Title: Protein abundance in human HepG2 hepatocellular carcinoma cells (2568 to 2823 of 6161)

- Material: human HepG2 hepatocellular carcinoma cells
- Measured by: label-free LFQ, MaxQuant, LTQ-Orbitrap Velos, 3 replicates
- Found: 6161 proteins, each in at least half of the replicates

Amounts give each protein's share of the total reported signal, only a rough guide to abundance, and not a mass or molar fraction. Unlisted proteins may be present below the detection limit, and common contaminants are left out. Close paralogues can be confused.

- UQCC1 | 50 ppm
- TMEM33 | 50 ppm
- PROX1 | 50 ppm
- KLC4 | 50 ppm
- GTF2H2C | 50 ppm
- VAMP3 | 50 ppm
- LUC7L3 | 50 ppm
- BORCS5 | 49 ppm
- RPL29 | 49 ppm, detected in 2 of 3
- TP53BP1 | 49 ppm
- GSK3B | 49 ppm
- NUP50 | 49 ppm
- LIMA1 | 49 ppm
- DDX50 | 49 ppm
- ARHGAP5 | 49 ppm
- SEC24C | 49 ppm
- PAM16 | 49 ppm
- RPTOR | 49 ppm
- SPCS3 | 49 ppm
- ALDOC | 49 ppm
- NQO2 | 49 ppm
- PPM1B | 49 ppm
- IRF2BPL | 49 ppm
- SEPTIN8 | 49 ppm
- PARD6B | 49 ppm
- SLC12A4 | 49 ppm
- TOM1 | 49 ppm
- VKORC1L1 | 49 ppm
- SART1 | 49 ppm
- SMARCB1 | 49 ppm
- RIDA | 49 ppm
- ACTL6A | 48 ppm
- AKR1D1 | 48 ppm
- SOAT1 | 48 ppm
- NIPBL | 48 ppm
- DDX20 | 48 ppm
- YES1 | 48 ppm
- ABCC2 | 48 ppm
- MCAT | 48 ppm
- FAM162A | 48 ppm
- SEC61G | 48 ppm
- DNAJB12 | 48 ppm
- CDK12 | 48 ppm
- PEA15 | 48 ppm
- NT5C | 48 ppm
- NTMT1 | 48 ppm
- NDUFB4 | 48 ppm
- FERMT1 | 48 ppm
- MRPL58 | 48 ppm
- cDNA FLJ43800 fis, clone TESTI4000349, highly similar to E3 ubiquitin-protein ligase HECTD1 (B3KWT6) | 48 ppm
- RNF114 | 48 ppm
- IRGQ | 48 ppm
- TASOR | 48 ppm
- LAMTOR1 | 48 ppm
- ERMP1 | 47 ppm
- MRPL20 | 47 ppm
- LRP1 | 47 ppm
- SMG6 | 47 ppm
- UBR5 | 47 ppm
- GTF2H1 | 47 ppm
- ACIN1 | 47 ppm
- PAF1 | 47 ppm
- NDRG2 | 47 ppm
- SNRPB2 | 47 ppm
- PRKCB | 47 ppm, detected in 2 of 3
- CDKN2AIP | 47 ppm
- GCLM | 47 ppm
- HSPA14 | 47 ppm
- PPM1A | 47 ppm
- ZC3H7A | 47 ppm
- CLPP | 47 ppm
- STX4 | 47 ppm
- ARHGAP12 | 47 ppm
- THOC5 | 47 ppm
- GOLIM4 | 47 ppm
- LSM1 | 47 ppm
- INTS4 | 47 ppm
- STMN1 | 46 ppm
- GNE | 46 ppm
- WASL | 46 ppm
- GALNT1 | 46 ppm
- EXOC1 | 46 ppm
- COG1 | 46 ppm
- TCOF1 | 46 ppm
- DFFA | 46 ppm
- RAB43 | 46 ppm
- MFN1 | 46 ppm
- XRN1 | 46 ppm
- CENPV | 46 ppm
- TRAPPC2L | 46 ppm
- RDH14 | 46 ppm
- LONP2 | 46 ppm
- QPCTL | 46 ppm
- FHOD1 | 46 ppm
- CSRP1 | 46 ppm
- EBP | 46 ppm
- NT5DC3 | 46 ppm
- CASP10 | 46 ppm
- COTL1 | 46 ppm
- WNK1 | 46 ppm
- GTF3C3 | 46 ppm
- PKN2 | 46 ppm
- LAMB2 | 46 ppm
- PANK4 | 46 ppm
- PIN4 | 46 ppm
- APLP2 | 46 ppm
- TOLLIP | 46 ppm
- H1-4 | 46 ppm
- AKAP8 | 46 ppm
- NAGLU | 46 ppm
- BJ-HCC-24 tumor antigen (Q9NXW1) | 45 ppm
- RANBP3 | 45 ppm
- LPCAT1 | 45 ppm
- SNX12 | 45 ppm
- CIAPIN1 | 45 ppm
- SRSF6 | 45 ppm
- AVL9 | 45 ppm
- MTX1 | 45 ppm
- VPS33A | 45 ppm
- NIT1 | 45 ppm
- NECTIN2 | 45 ppm
- GDPGP1 | 45 ppm
- SSR1 | 45 ppm
- DPH5 | 45 ppm
- MRPL1 | 45 ppm
- NCOA5 | 45 ppm
- RETSAT | 44 ppm
- ZNF638 | 44 ppm
- CHP1 | 44 ppm
- EIF2AK4 | 44 ppm
- METTL3 | 44 ppm
- RBM15 | 44 ppm
- NCBP2 | 44 ppm
- CLNS1A | 44 ppm
- PHF3 | 44 ppm
- TRMT11 | 44 ppm
- ALKBH5 | 44 ppm
- EPHX2 | 44 ppm
- ARIH2 | 44 ppm
- DIAPH2 | 44 ppm
- SH3BP4 | 44 ppm
- FAM114A2 | 44 ppm
- SUGP2 | 44 ppm
- ANO10 | 44 ppm
- DAB2IP | 44 ppm
- RARS2 | 44 ppm
- DPF2 | 44 ppm
- VIRMA | 44 ppm
- AK6 | 44 ppm
- DR1 | 44 ppm
- PIGT | 44 ppm
- TPRKB | 44 ppm
- YME1L1 | 44 ppm
- EPM2AIP1 | 44 ppm
- SCAMP2 | 44 ppm, detected in 2 of 3
- TP53RK | 44 ppm
- SNX4 | 44 ppm
- PTPRF | 43 ppm
- MCFD2 | 43 ppm
- GTF2E2 | 43 ppm
- WTAP | 43 ppm
- TSPYL1 | 43 ppm
- MRPL22 | 43 ppm
- STRN | 43 ppm
- ATAD1 | 43 ppm
- MICU2 | 43 ppm
- OSBPL11 | 43 ppm
- MON2 | 43 ppm
- ANKHD1 | 43 ppm
- TATDN1 | 43 ppm
- GEMIN4 | 43 ppm
- DCP1A | 43 ppm
- PDLIM7 | 43 ppm
- RASA1 | 43 ppm
- MRS2 | 43 ppm
- AGPAT5 | 43 ppm
- FOXRED1 | 43 ppm
- APOO | 43 ppm
- SRBD1 | 43 ppm
- NPM3 | 43 ppm
- TFB1M | 43 ppm
- WDR46 | 43 ppm
- CNOT9 | 43 ppm
- ATRX | 43 ppm
- PALS2 | 43 ppm
- RB1 | 42 ppm
- AKAP9 | 42 ppm
- ABRAXAS2 | 42 ppm
- HKDC1 | 42 ppm
- SMAD2 | 42 ppm
- SNW1 | 42 ppm
- M6PR | 42 ppm
- GIPC1 | 42 ppm
- SMYD5 | 42 ppm
- RRAGC | 42 ppm
- TMEM11 | 42 ppm
- TRA2A | 42 ppm
- SULT1C2 | 42 ppm, detected in 2 of 3
- ZMAT2 | 42 ppm
- GMPPB | 42 ppm
- SYNE1 | 42 ppm
- CCNH | 42 ppm
- SCAMP3 | 42 ppm
- PPP6R1 | 42 ppm
- YTHDF2 | 42 ppm
- SEC62 | 42 ppm
- LRRC8D | 42 ppm
- ARID4A | 42 ppm
- PRKCI | 41 ppm
- SEC24D | 41 ppm
- C5orf22 | 41 ppm
- CIRBP | 41 ppm
- PCNX3 | 41 ppm, detected in 2 of 3
- NUP58 | 41 ppm
- CBL | 41 ppm
- IMP4 | 41 ppm
- MAD1L1 | 41 ppm
- COBLL1 | 41 ppm
- RBM42 | 41 ppm
- KYAT3 | 41 ppm
- YIF1A | 41 ppm
- ACSM2B | 41 ppm
- JPT1 | 41 ppm
- ARMCX3 | 41 ppm
- NDUFA12 | 41 ppm
- GOLPH3 | 41 ppm
- TBC1D23 | 41 ppm
- POLR1F | 41 ppm
- PACSIN3 | 41 ppm
- NOSIP | 41 ppm
- CHUK | 41 ppm
- ARFGEF1 | 41 ppm
- TMEM87B | 41 ppm, detected in 2 of 3
- RRM1 | 41 ppm
- DIABLO | 41 ppm
- SCYL2 | 41 ppm
- NHLRC3 | 41 ppm
- COPS7B | 40 ppm
- TLN2 | 40 ppm
- MIPEP | 40 ppm
- RRP1B | 40 ppm
- CCDC124 | 40 ppm
- CNOT7 | 40 ppm
- UBR1 | 40 ppm
- OCRL | 40 ppm
- SARS2 | 40 ppm
- TRIM24 | 40 ppm
- CLYBL | 40 ppm
- SCLY | 40 ppm
- ATP5F1D | 40 ppm
- MYO1E | 40 ppm
- DTD1 | 40 ppm
- FAM3C | 40 ppm
- AHCTF1 | 40 ppm
- NOLC1 | 40 ppm
- ATP5MJ | 40 ppm